# Hic2 (Hypermethylated in cancer 2 protein), Mus musculus [Q9JLZ6]

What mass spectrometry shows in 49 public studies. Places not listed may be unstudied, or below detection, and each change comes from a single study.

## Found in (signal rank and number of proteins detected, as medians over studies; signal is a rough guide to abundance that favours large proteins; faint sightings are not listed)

LM3 cells  #900 of 5800 (1 study)
CT26 cells  #690 of 2100 (1 study)
mIMCD-3 cells  #1200 of 4700 (1 study)
cytotoxic T cells  #1700 of 6800 (3 studies, 1700 to 3300)
jejunum  #1700 of 6700 (2 studies, 1300 to 2100)
blastocyst  #1700 of 5200 (2 studies, 1600 to 1700)
BV-2 cells  #2100 of 7100 (2 studies, 1100 to 3100)
CGR8 cells  #2100 of 6000 (1 study)
prostate  #1600 of 3100 (2 studies, 1300 to 1800)
fetal liver HSPCs  #2000 of 3800 (1 study)
microglia  #3600 of 7800 (2 studies, 2200 to 4900)
embryonic stem cells  #3200 of 6400 (8 studies, middle half 3200 to 3400)
T cells  #3700 of 7400 (1 study)
pluripotent stem cells  #3700 of 7000 (1 study)
kidney  #3700 of 7100 (2 studies, 3500 to 4000)
late 2-cell embryo  #3200 of 5200 (2 studies, 2900 to 3600)
NIH-3T3 cells  #3900 of 6800 (1 study)
B cells  #3900 of 6000 (1 study)
CD8+ T cells  #4100 of 6200 (2 studies, 3800 to 4400)
somites  #4700 of 7500 (1 study)
hippocampus  #4600 of 6800 (1 study)
anterior presomitic mesoderm  #5100 of 7500 (1 study)

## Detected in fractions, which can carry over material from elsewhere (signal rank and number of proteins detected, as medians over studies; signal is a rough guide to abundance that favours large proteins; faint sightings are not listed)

T-cell blasts, exosomes  #450 of 3500 (1 study)
embryonic stem cells, chromatin  #1100 of 6100 (2 studies, 1000 to 1100)
pluripotent stem cells, chromatin  #1400 of 5600 (1 study)
embryonic stem cells, nucleus  #1800 of 6700 (1 study)

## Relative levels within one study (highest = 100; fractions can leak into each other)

blastocyst 100, morula 64, 8-cell embryo 47, 4-cell embryo 32, down to late 2-cell embryo 25
BV-2 cells 100, cultured microglia 17, microglia 11
fractions of 4T1 cells: small extracellular vesicles 100, large extracellular vesicles 63, motile vesicles 54, blebbisomes 13, down to 2800 g pellet 9

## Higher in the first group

anti-CD40 (40 h) vs naive [B cells purified from lymph nodes of adult C57BL/6 mice]: 2.3-fold (n=3)
anti-CD40 + IL-4 (40 h) vs naive [B cells purified from lymph nodes of adult C57BL/6 mice]: 3.9-fold (n=3)
anti-IgM (40 h) vs naive [B cells purified from lymph nodes of adult C57BL/6 mice]: 3.2-fold (n=3)
anti-IgM + anti-CD40 (40 h) vs naive [B cells purified from lymph nodes of adult C57BL/6 mice]: 3.3-fold (n=3); this study has 2 more such comparisons
LPS plus dexamethasone vs LPS alone (24 h) [bone marrow-derived macrophages differentiated in vitro with M-CSF from C57BL/6J mice]: 3-fold (n=4)
2i + LIF medium vs serum + LIF medium [chromatin purified by SPACE from 46C mouse embryonic stem cells]: 1.8-fold (n=2)
Lrrc58 siRNA B vs scramble siRNA [primary hepatocytes isolated from mouse liver, cultured]: 1.3-fold (n=5)
4 weeks vs 1 week of age [liver of C57BL/6J mice]: 2.2-fold (n=10)
IFN-γ activation vs resting [phagosomes isolated from RAW264.7 mouse macrophages]: 7.2-fold (n=3)

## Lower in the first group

activated vs naive [primary B cells from mouse lymph nodes]: 2.1-fold (n=3)
epiblast-like cells (48 h differentiation) vs naive embryonic stem cells, both wild type [epiblast-like cells differentiated for 48 h from mouse J1 embryonic stem cells vs naive mouse J1 embryonic stem cells cultured in 2i/LIF]: 2.5-fold (n=3)
Neisseria OMVs (50 µg/mL, 24 h) vs PBS [mouse macrophages in culture]: 1.6-fold (n=3)
APP NL-G-F knock-in vs wild type, 12 months old [CD11b-positive microglia isolated from cerebrum of mice]: 2.3-fold (n=3)
LPS vs untreated, in ROSA control knockout cells [RAW264.7-Dox-Cas9 mouse macrophage cells with Cas9 induced by doxycycline]: 2.6-fold (n=3)

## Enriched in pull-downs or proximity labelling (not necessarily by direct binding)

Mta2-GFP pull-down vs untagged control pull-down [anti-GFP pull-downs from nuclear extracts of mouse E14 embryonic stem cells]: 2.5-fold (n=3, technical repeats)
Mta2-GFP pull-down vs untagged control pull-down, both after Mbd3 deletion [anti-GFP pull-downs from nuclear extracts of mouse E14 embryonic stem cells]: 2.3-fold (n=3, technical repeats)
TELS1-V5-GFP induced pull-down vs uninduced control pull-down [GFP-trap pull-downs from mouse embryonic stem cells carrying inducible TELS1-V5-GFP]: quantified only in TELS1 induced (n=2)

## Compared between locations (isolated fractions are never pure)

MoVes vs small EVs [extracellular vesicles from mouse 4T1 breast cancer cells]: 1.7-fold lower (n=3)
TIS vs parental cell lysate [Mus musculus T-cell blasts]: quantified only in CD4 TIS (n=3)
exosomes vs parental cell lysate [Mus musculus T-cell blasts]: quantified only in CD4 exosomes (n=3)
exosomes vs parental cell lysate [Mus musculus T-cell blasts]: 99-fold higher (n=3)

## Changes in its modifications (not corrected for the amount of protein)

S162 phosphorylation (Q9JLZ6): 4OHT induction of cRAF-ErT2 (2 h) vs non-induced, both with DMSO [Erk1-knockout, Erk2-null mouse embryonic stem cells expressing analogue-sensitive Erk2 Q103A and inducible cRAF-ErT2]: 2.1-fold higher (n=3)
S162 phosphorylation (Q9JLZ6): 1-NM-PP1 vs DMSO pretreatment, both with 4OHT induction [Erk1-knockout, Erk2-null mouse embryonic stem cells expressing analogue-sensitive Erk2 Q103A and inducible cRAF-ErT2]: 2.2-fold lower (n=3)
S166 phosphorylation (Q9JLZ6): 4OHT induction of cRAF-ErT2 (2 h) vs non-induced, both with DMSO [Erk1-knockout, Erk2-null mouse embryonic stem cells expressing analogue-sensitive Erk2 Q103A and inducible cRAF-ErT2]: 2.9-fold higher (n=3)
S166 phosphorylation (Q9JLZ6): 1-NM-PP1 vs DMSO pretreatment, both with 4OHT induction [Erk1-knockout, Erk2-null mouse embryonic stem cells expressing analogue-sensitive Erk2 Q103A and inducible cRAF-ErT2]: 2.3-fold lower (n=3)